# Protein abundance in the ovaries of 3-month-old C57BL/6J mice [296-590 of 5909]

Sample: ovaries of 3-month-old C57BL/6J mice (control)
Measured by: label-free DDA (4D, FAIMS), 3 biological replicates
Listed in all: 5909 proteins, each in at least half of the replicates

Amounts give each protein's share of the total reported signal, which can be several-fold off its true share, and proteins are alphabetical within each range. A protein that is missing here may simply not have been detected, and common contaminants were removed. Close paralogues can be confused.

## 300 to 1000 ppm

| Gene | Name |
| --- | --- |
| Acadm | Medium-chain specific acyl-CoA dehydrogenase, mitochondrial |
| Acads | Short-chain specific acyl-CoA dehydrogenase, mitochondrial |
| Acadvl | Very long-chain specific acyl-CoA dehydrogenase, mitochondrial |
| Aco1 | Cytoplasmic aconitate hydratase |
| Acsf2 | Medium-chain acyl-CoA ligase ACSF2, mitochondrial |
| Actr3 | Actin-related protein 3 |
| Adh5 | Alcohol dehydrogenase class-3 |
| Adk | Adenosine kinase |
| Ahsg | Alpha-2-HS-glycoprotein |
| Aifm1 | Apoptosis-inducing factor 1, mitochondrial |
| Ak2 | Adenylate kinase 2, mitochondrial |
| Akr1a1 | Aldo-keto reductase family 1 member A1 |
| Akr1b7 | Aldo-keto reductase family 1 member B7 |
| Aldh1b1 | Aldehyde dehydrogenase X, mitochondrial |
| Anpep | Aminopeptidase N |
| Anxa1 | Annexin A1 |
| Anxa3 | Annexin A3 |
| Anxa4 | Annexin A4 |
| Aoc3 | Amine oxidase [copper-containing] 3 |
| Ap2a2 | AP-2 complex subunit alpha-2 |
| Ap2b1 | AP-2 complex subunit beta |
| Apex1 | DNA repair nuclease/redox regulator APEX1 |
| Apoa4 | Apolipoprotein A-IV |
| Arcn1 | Coatomer subunit delta |
| Arf5 | ADP-ribosylation factor 5 |
| Arpc2 | Actin-related protein 2/3 complex subunit 2 |
| Asah1 | Acid ceramidase |
| Atic | Bifunctional purine biosynthesis protein ATIC |
| Atp5f1d | ATP synthase F(1) complex subunit delta, mitochondrial |
| Atp5pd | ATP synthase peripheral stalk subunit d, mitochondrial |
| Atp5po | ATP synthase peripheral stalk subunit OSCP, mitochondrial |
| Atp6v1a | V-type proton ATPase catalytic subunit A |
| Bcat2 | Branched-chain-amino-acid aminotransferase, mitochondrial |
| Bzw1 | eIF5-mimic protein 2 |
| Ca3 | Carbonic anhydrase 3 |
| Calm3 | Calmodulin-3 |
| Capza2 | F-actin-capping protein subunit alpha-2 |
| Capzb | F-actin-capping protein subunit beta |
| Cask | Peripheral plasma membrane protein CASK |
| Cav1 | Caveolin-1 |
| Cavin1 | Caveolae-associated protein 1 |
| Cbx1 | Chromobox protein homolog 1 |
| Ccdc6 | Coiled-coil domain-containing protein 6 |
| Cct7 | T-complex protein 1 subunit eta |
| Cdc42 | Cell division control protein 42 homolog |
| Cdh1 | Cadherin-1 |
| Cdk1 | Cyclin-dependent kinase 1 |
| Cfh | Complement factor H |
| Chd4 | Chromodomain-helicase-DNA-binding protein 4 |
| Ckap4 | Cytoskeleton-associated protein 4 |
| Cmas | N-acylneuraminate cytidylyltransferase |
| Cndp2 | Cytosolic non-specific dipeptidase |
| Cnn1 | Calponin-1 |
| Col6a4 | Collagen alpha-4(VI) chain |
| Copb1 | Coatomer subunit beta |
| Copb2 | Coatomer subunit beta' |
| Copg2 | Coatomer subunit gamma-2 |
| Cox4i1 | Cytochrome c oxidase subunit 4 isoform 1, mitochondrial |
| Cpt2 | Carnitine O-palmitoyltransferase 2, mitochondrial |
| Cse1l | Exportin-2 |
| Csrp1 | Cysteine and glycine-rich protein 1 |
| Ctnna1 | Catenin alpha-1 |
| Ctnnd1 | Catenin delta-1 |
| Ctsb | Cathepsin B |
| Cttn | Src substrate cortactin |
| Cyb5a | Cytochrome b5 |
| Cyb5b | Cytochrome b5 type B |
| Dars1 | Aspartate--tRNA ligase, cytoplasmic |
| Dcn | Decorin |
| Ddost | Dolichyl-diphosphooligosaccharide--protein glycosyltransferase 48 kDa subunit |
| Ddx1 | ATP-dependent RNA helicase DDX1 |
| Ddx17 | Probable ATP-dependent RNA helicase DDX17 |
| Ddx18 | ATP-dependent RNA helicase DDX18 |
| Ddx19a | ATP-dependent RNA helicase DDX19A |
| Decr1 | 2,4-dienoyl-CoA reductase [(3E)-enoyl-CoA-producing], mitochondrial |
| Dhx15 | ATP-dependent RNA helicase DHX15 |
| Dld | Dihydrolipoyl dehydrogenase, mitochondrial |
| Dock6 | Dedicator of cytokinesis protein 6 |
| Dpysl3 | Dihydropyrimidinase-related protein 3 |
| Eci1 | Enoyl-CoA delta isomerase 1, mitochondrial |
| Eea1 | Early endosome antigen 1 |
| Eef1b | Elongation factor 1-beta |
| Efemp1 | EGF-containing fibulin-like extracellular matrix protein 1 |
| Eftud2 | 116 kDa U5 small nuclear ribonucleoprotein component |
| Ehd4 | EH domain-containing protein 4 |
| Eif2s2 | Eukaryotic translation initiation factor 2 subunit 2 |
| Eif3b | Eukaryotic translation initiation factor 3 subunit B |
| Eif3c | Eukaryotic translation initiation factor 3 subunit C |
| Eif3l | Eukaryotic translation initiation factor 3 subunit L |
| Eif4a3 | Eukaryotic initiation factor 4A-III |
| Elavl1 | ELAV-like protein 1 |
| Emilin1 | EMILIN-1 |
| Epb41l2 | Band 4.1-like protein 2 |
| Eps15l1 | Epidermal growth factor receptor substrate 15-like 1 |
| Etf1 | Eukaryotic peptide chain release factor subunit 1 |
| Etfdh | Electron transfer flavoprotein-ubiquinone oxidoreductase, mitochondrial |
| Ezr | Ezrin |
| Fabp5 | Fatty acid-binding protein 5 |
| Fbl | rRNA 2'-O-methyltransferase fibrillarin |
| Fermt2 | Fermitin family homolog 2 |
| Fga | Fibrinogen alpha chain |
| Fh | Fumarate hydratase, mitochondrial |
| Fkbp1a | Peptidyl-prolyl cis-trans isomerase FKBP1A |
| Fkbp5 | Peptidyl-prolyl cis-trans isomerase FKBP5 |
| Fscn1 | Fascin |
| Fubp1 | Far upstream element-binding protein 1 |
| Fxr2 | RNA-binding protein FXR2 |
| G6pdx | Glucose-6-phosphate 1-dehydrogenase X |
| Gars1 | Glycine--tRNA ligase |
| Gatd3 | Glutamine amidotransferase-like class 1 domain-containing protein 3, mitochondrial |
| Gc | Vitamin D-binding protein |
| Glo1 | Lactoylglutathione lyase |
| Glod4 | Glyoxalase domain-containing protein 4 |
| Gmps | GMP synthase [glutamine-hydrolyzing] |
| Gnai2 | Guanine nucleotide-binding protein G(i) subunit alpha-2 |
| Got1 | Aspartate aminotransferase, cytoplasmic |
| Grhpr | Glyoxylate reductase/hydroxypyruvate reductase |
| Gstp1 | Glutathione S-transferase P 1 |
| Gtf2i | General transcription factor II-I |
| H2az2 | Histone H2A.V |
| H3c2 | Histone H3.2 |
| Hdgf | Hepatoma-derived growth factor |
| Hdlbp | Vigilin |
| Hectd1 | E3 ubiquitin-protein ligase HECTD1 |
| Hint1 | Adenosine 5'-monophosphoramidase HINT1 |
| Hk1 | Hexokinase-1 |
| Hnrnpa0 | Heterogeneous nuclear ribonucleoprotein A0 |
| Hnrnpab | Heterogeneous nuclear ribonucleoprotein A/B |
| Hnrnpf | Heterogeneous nuclear ribonucleoprotein F |
| Hnrnpul2 | Heterogeneous nuclear ribonucleoprotein U-like protein 2 |
| Hsd17b4 | Peroxisomal multifunctional enzyme type 2 |
| Hsph1 | Heat shock protein 105 kDa |
| Huwe1 | E3 ubiquitin-protein ligase HUWE1 |
| Iars2 | Isoleucine--tRNA ligase, mitochondrial |
| Idh3a | Isocitrate dehydrogenase [NAD] subunit alpha, mitochondrial |
| Ighm | Immunoglobulin heavy constant mu |
| Igkc | Immunoglobulin kappa constant |
| Ilf3 | Interleukin enhancer-binding factor 3 |
| Ilk | Scaffold protein ILK |
| Inpp5a | Inositol polyphosphate-5-phosphatase A |
| Ints11 | Integrator complex subunit 11 |
| Ipo5 | Importin-5 |
| Itgb1 | Integrin beta-1 |
| Ivd | Isovaleryl-CoA dehydrogenase, mitochondrial |
| Lamc1 | Laminin subunit gamma-1 |
| Lap3 | Cytosol aminopeptidase |
| Lman2 | Vesicular integral-membrane protein VIP36 |
| Lmnb2 | Lamin-B2 |
| Lpp | Lipoma-preferred partner homolog |
| Lrpprc | Leucine-rich PPR motif-containing protein, mitochondrial |
| Macroh2a2 | Core histone macro-H2A.2 |
| Maoa | Amine oxidase [flavin-containing] A |
| Matr3 | Matrin-3 |
| Me2 | NAD-dependent malic enzyme, mitochondrial |
| Mgst1 | Microsomal glutathione S-transferase 1 |
| Mif | Macrophage migration inhibitory factor |
| Mrpl13 | Large ribosomal subunit protein uL13m |
| Mtco2 | Cytochrome c oxidase subunit 2 |
| Mthfd1 | C-1-tetrahydrofolate synthase, cytoplasmic |
| Mug1 | Murinoglobulin-1 |
| Mybbp1a | Myb-binding protein 1A |
| Myef2 | Myelin expression factor 2 |
| Myo1c | Unconventional myosin-Ic |
| Myof | Myoferlin |
| Ndufa13 | NADH dehydrogenase [ubiquinone] 1 alpha subcomplex subunit 13 |
| Ndufa4 | Cytochrome c oxidase subunit NDUFA4 |
| Ndufs1 | NADH-ubiquinone oxidoreductase 75 kDa subunit, mitochondrial |
| Nedd4 | E3 ubiquitin-protein ligase NEDD4 |
| Nid1 | Nidogen-1 |
| Nop56 | Nucleolar protein 56 |
| Nsf | Vesicle-fusing ATPase |
| Nudc | Nuclear migration protein nudC |
| Oat | Ornithine aminotransferase, mitochondrial |
| P03987 | Ig gamma-3 chain C region |
| Park7 | Parkinson disease protein 7 homolog |
| Parp1 | Poly [ADP-ribose] polymerase 1 |
| Pcbp2 | Poly(rC)-binding protein 2 |
| Pcyox1 | Prenylcysteine oxidase 1 |
| Pdcd6ip | Programmed cell death 6-interacting protein |
| Pdhb | Pyruvate dehydrogenase E1 component subunit beta, mitochondrial |
| Pdia6 | Protein disulfide-isomerase A6 |
| Pfas | Phosphoribosylformylglycinamidine synthase |
| Pgm1 | Phosphoglucomutase-1 |
| Phb1 | Prohibitin 1 |
| Pitrm1 | Presequence protease, mitochondrial |
| Plg | Plasminogen |
| Plin4 | Perilipin-4 |
| Por | NADPH--cytochrome P450 reductase |
| Ppid | Peptidyl-prolyl cis-trans isomerase D |
| Ppp1cc | Serine/threonine-protein phosphatase PP1-gamma catalytic subunit |
| Ppp2ca | Serine/threonine-protein phosphatase 2A catalytic subunit alpha isoform |
| Prdx3 | Thioredoxin-dependent peroxide reductase, mitochondrial |
| Prelp | Prolargin |
| Prkar2b | cAMP-dependent protein kinase type II-beta regulatory subunit |
| Prkcsh | Glucosidase 2 subunit beta |
| Prmt1 | Protein arginine N-methyltransferase 1 |
| Prpf6 | Pre-mRNA-processing factor 6 |
| Psma1 | Proteasome subunit alpha type-1 |
| Psma5 | Proteasome subunit alpha type-5 |
| Psmc2 | 26S proteasome regulatory subunit 7 |
| Psmc5 | 26S proteasome regulatory subunit 8 |
| Psmd1 | 26S proteasome non-ATPase regulatory subunit 1 |
| Psmd11 | 26S proteasome non-ATPase regulatory subunit 11 |
| Psmd2 | 26S proteasome non-ATPase regulatory subunit 2 |
| Psme1 | Proteasome activator complex subunit 1 |
| Psme2 | Proteasome activator complex subunit 2 |
| Ptgr3 | Prostaglandin reductase-3 |
| Ptk7 | Inactive tyrosine-protein kinase 7 |
| Pygb | Glycogen phosphorylase, brain form |
| Rab11b | Ras-related protein Rab-11B |
| Rab7a | Ras-related protein Rab-7a |
| Ranbp2 | E3 SUMO-protein ligase RanBP2 |
| Rap1a | Ras-related protein Rap-1A |
| Rbbp7 | Histone-binding protein RBBP7 |
| Rcc2 | Protein RCC2 |
| Rdx | Radixin |
| Renbp | N-acylglucosamine 2-epimerase |
| Rhoa | Transforming protein RhoA |
| Rpl10 | Large ribosomal subunit protein uL16 |
| Rpl10a | Large ribosomal subunit protein uL1 |
| Rpl12 | Large ribosomal subunit protein uL11 |
| Rpl13 | Large ribosomal subunit protein eL13 |
| Rpl15 | Large ribosomal subunit protein eL15 |
| Rpl17 | Large ribosomal subunit protein uL22 |
| Rpl23a | Large ribosomal subunit protein uL23 |
| Rpl3 | Large ribosomal subunit protein uL3 |
| Rpl5 | Large ribosomal subunit protein uL18 |
| Rpl8 | Large ribosomal subunit protein uL2 |
| Rpn2 | Dolichyl-diphosphooligosaccharide--protein glycosyltransferase subunit 2 |
| Rps14 | Small ribosomal subunit protein uS11 |
| Rps15a | Small ribosomal subunit protein uS8 |
| Rps16 | Small ribosomal subunit protein uS9 |
| Rps19 | Small ribosomal subunit protein eS19 |
| Rps2 | Small ribosomal subunit protein uS5 |
| Rps20 | Small ribosomal subunit protein uS10 |
| Rps21 | Small ribosomal subunit protein eS21 |
| Rps3a | Small ribosomal subunit protein eS1 |
| Rps6 | Small ribosomal subunit protein eS6 |
| Rps9 | Small ribosomal subunit protein uS4 |
| Rtcb | RNA-splicing ligase RtcB homolog |
| Ruvbl2 | RuvB-like 2 |
| Scp2 | Sterol carrier protein 2 |
| Scpep1 | Retinoid-inducible serine carboxypeptidase |
| Sdhb | Succinate dehydrogenase [ubiquinone] iron-sulfur subunit, mitochondrial |
| Sec23a | Protein transport protein Sec23A |
| Sec31a | Protein transport protein Sec31A |
| Selenbp1 | Methanethiol oxidase |
| Septin11 | Septin-11 |
| Septin7 | Septin-7 |
| Septin9 | Septin-9 |
| Serpina3k | Serine protease inhibitor A3K |
| Serpinb1a | Leukocyte elastase inhibitor A |
| Set | Protein SET |
| Sf3b1 | Splicing factor 3B subunit 1 |
| Sf3b3 | Splicing factor 3B subunit 3 |
| Slc3a2 | Amino acid transporter heavy chain SLC3A2 |
| Smarcc2 | SWI/SNF complex subunit SMARCC2 |
| Smc1a | Structural maintenance of chromosomes protein 1A |
| Snrpb | Small nuclear ribonucleoprotein-associated protein B |
| Snrpd2 | Small nuclear ribonucleoprotein Sm D2 |
| Soat1 | Sterol O-acyltransferase 1 |
| Srsf3 | Serine/arginine-rich splicing factor 3 |
| Srsf7 | Serine/arginine-rich splicing factor 7 |
| St13 | Hsc70-interacting protein |
| Sucla2 | Succinate--CoA ligase [ADP-forming] subunit beta, mitochondrial |
| Suclg2 | Succinate--CoA ligase [GDP-forming] subunit beta, mitochondrial |
| Tagln2 | Transgelin-2 |
| Tardbp | TAR DNA-binding protein 43 |
| Tecr | Very-long-chain enoyl-CoA reductase |
| Tgfbi | Transforming growth factor-beta-induced protein ig-h3 |
| Thop1 | Thimet oligopeptidase |
| Thrap3 | Thyroid hormone receptor-associated protein 3 |
| Tjp1 | Tight junction protein 1 |
| Tmed10 | Transmembrane emp24 domain-containing protein 10 |
| Top2b | DNA topoisomerase 2-beta |
| Tpm3 | Tropomyosin alpha-3 chain |
| Trap1 | Heat shock protein 75 kDa, mitochondrial |
| Tuba1a | Tubulin alpha-1A chain |
| Tubb2a | Tubulin beta-2A chain |
| Ube2n | Ubiquitin-conjugating enzyme E2 N |
| Ube2v2 | Ubiquitin-conjugating enzyme E2 variant 2 |
| Ubr4 | E3 ubiquitin-protein ligase UBR4 |
| Uchl1 | Ubiquitin carboxyl-terminal hydrolase isozyme L1 |
| Uggt1 | UDP-glucose:glycoprotein glucosyltransferase 1 |
| Uqcrc2 | Cytochrome b-c1 complex subunit 2, mitochondrial |
| Uqcrfs1 | Cytochrome b-c1 complex subunit Rieske, mitochondrial |
| Vapa | Vesicle-associated membrane protein-associated protein A |
| Vars1 | Valine--tRNA ligase |
| Vdac3 | Non-selective voltage-gated ion channel VDAC3 |
| Vps35 | Vacuolar protein sorting-associated protein 35 |
| Vwa5a | von Willebrand factor A domain-containing protein 5A |
| Washc5 | WASH complex subunit 5 |
| Xpo1 | Exportin-1 |
| Ywhag | 14-3-3 protein gamma |
| Zdbf2 | DBF4-type zinc finger-containing protein 2 homolog |